Phenylalanine--tRNA ligase alpha subunit (pheS) in Escherichia coli [P08312]

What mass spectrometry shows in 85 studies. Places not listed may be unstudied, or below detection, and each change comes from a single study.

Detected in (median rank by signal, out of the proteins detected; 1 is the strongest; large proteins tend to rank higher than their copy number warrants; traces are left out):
cultured cells (Escherichia coli with Eggerthella lenta) [rank 140 of 1300 (1 study)]
cultured cells (Escherichia coli with Escherichia virus T7) [rank 210 of 2700 (1 study)]
adhered cells [rank 160 of 1000 (1 study)]
cultured cells [rank 240 of 1600 (72 studies, middle half 190 to 340)]
cultured cells (Escherichia coli with Escherichia phage hildybeyeler) [rank 350 of 2400 (1 study)]
cultured cells (Escherichia coli with Piromyces finnis) [rank 300 of 1600 (1 study)]
biofilm [rank 390 of 2100 (2 studies, 210 to 570)]
SNU-C5 cells (Homo sapiens with Escherichia coli) [rank 4900 of 9100 (1 study)]

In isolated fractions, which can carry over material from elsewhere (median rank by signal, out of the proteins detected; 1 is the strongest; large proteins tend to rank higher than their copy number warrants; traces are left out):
cultured cells, soluble high molecular weight fraction [rank 100 of 1800 (1 study)]
cultured cells, OOPS interphase [rank 94 of 1100 (1 study)]
cultured cells, 30S ribosomal particles [rank 140 of 1000 (1 study)]
cultured cells, soluble fraction [rank 250 of 2100 (1 study)]
cultured cells, Tris-soluble fraction [rank 200 of 830 (1 study)]
cultured cells, 20S particles [rank 230 of 1100 (1 study)]
cultured cells, inclusion bodies [rank 280 of 1100 (1 study)]
cultured cells, insoluble fraction [rank 370 of 1900 (3 studies, 160 to 540)]
culture medium (Escherichia phage lambda with Escherichia coli) [rank 330 of 1500 (1 study)]
cultured cells, 40S particles [rank 300 of 1000 (1 study)]
cultured cells, protein aggregates [rank 610 of 2400 (1 study)]

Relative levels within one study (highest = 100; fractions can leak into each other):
fractions of cultured cells: membrane vesicles, gradient fraction 2 100, membrane vesicles 98, membrane vesicles, gradient fraction 11 98, membrane vesicles, gradient fraction 8 97, down to membrane vesicles, gradient fraction 4 53
fractions of cultured cells: Tris-soluble fraction 100, Tris/SDS-soluble fraction 3, Tris/Triton X-100-soluble fraction 1

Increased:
editing-deficient IleRS vs wild-type IleRS, both with clpB deletion and norvaline added [Escherichia coli K-12 cells]: 1.6-fold (n=4)
norvaline added vs no addition, editing-deficient IleRS with clpB deletion [Escherichia coli K-12 cells]: 1.7-fold (n=4)
norvaline added vs no addition, editing-deficient IleRS [Escherichia coli K-12 cells]: 1.7-fold (n=4)
periplasmic hGH production (DsbA signal peptide) vs empty vector [Escherichia coli W3110 Δrha cells carrying a rhamnose-inducible expression vector, grown in LB]: 1.9-fold (n=3)
periplasmic hGH production (Hbp signal peptide) vs empty vector [Escherichia coli W3110 Δrha cells carrying a rhamnose-inducible expression vector, grown in LB]: 1.8-fold (n=3)
periplasmic hGH production (OmpA signal peptide) vs empty vector [Escherichia coli W3110 Δrha cells carrying a rhamnose-inducible expression vector, grown in LB]: 1.9-fold (n=3)
90 min outgrowth vs stationary phase (0 min) [Escherichia coli K-12 cells growing in LB]: 1.9-fold (n=2)
miaA deletion vs wild type [extraintestinal pathogenic Escherichia coli strain UTI89 grown in LB to mid-log phase]: 2.6-fold (n=3)
lon E240K suppressor vs rnpA49 parent, both at 40 C [Escherichia coli K-12 MG1655 cultures]: 1.4-fold (n=2)
5x rnpA49 amplification vs rnpA49 parent, both at 40 C [Escherichia coli K-12 MG1655 cultures]: 1.4-fold (n=2)
0.95 mM glyphosate from start (chronic) vs vehicle control [Escherichia coli K-12 MG1655 cultures in minimal medium]: 2.1-fold (n=3)
evolved K4Me1 vs K4e parental strain, during mevalonate production [engineered formatotrophic Escherichia coli K4 strains carrying the mevalonate pathway plasmid]: 2.6-fold (n=4)
evolved K4Me2 vs K4e parental strain, during mevalonate production [engineered formatotrophic Escherichia coli K4 strains carrying the mevalonate pathway plasmid]: 2.4-fold (n=4)
evolved clones after 18 rounds of adaptive evolution vs starting unevolved strain [engineered fermentation-deficient Escherichia coli CM15 strain expressing the rBOX fatty-alcohol pathway, grown on glucose in M9 medium]: 2.5-fold (n=3)
Resc4 expression vs natural metC expression [soluble fraction of E. coli delta metC cells grown in minimal medium to stationary phase]: 1.5-fold (n=3)
EPEC-0 infection (2 h) vs uninfected [human SNU-C5 colorectal cancer cells]: 32-fold (n=2)
EPEC-1 TirAA infection (2 h) vs uninfected [human SNU-C5 colorectal cancer cells]: 200-fold (n=2)

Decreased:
early stationary phase vs exponential phase [Escherichia coli K-12 DH5α cells grown in M9LB medium]: 1.8-fold (n=3)
early stationary phase vs exponential phase [OOPS interphase (protein-RNA adducts) from UV-cross-linked Escherichia coli K-12 DH5α cells grown in M9LB medium]: 1.6-fold (n=3)
tusA deletion vs wild type [Escherichia coli BW25113 cells grown anaerobically in LB with nitrate]: 1.9-fold (n=3)
mnmA deletion vs wild type [Escherichia coli BW25113 cells grown anaerobically in LB with nitrate]: 1.6-fold (n=3)
glucose plus casamino acids vs glucose only, wild type [Escherichia coli BW25113 cells grown in M9 minimal medium]: 1.7-fold (n=3)
strain LY177 vs strain BW25113, both in glucose [Escherichia coli cells grown in M9 minimal medium]: 4-fold (n=3)

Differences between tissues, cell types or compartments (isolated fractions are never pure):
Tris/Triton X-100-soluble fraction vs Tris-soluble fraction [Escherichia coli K-12 MG1655 cells grown in LB to early stationary phase]: 79-fold lower (n=3)
Tris/SDS-soluble fraction vs Tris-soluble fraction [Escherichia coli K-12 MG1655 cells grown in LB to early stationary phase]: 38-fold lower (n=3)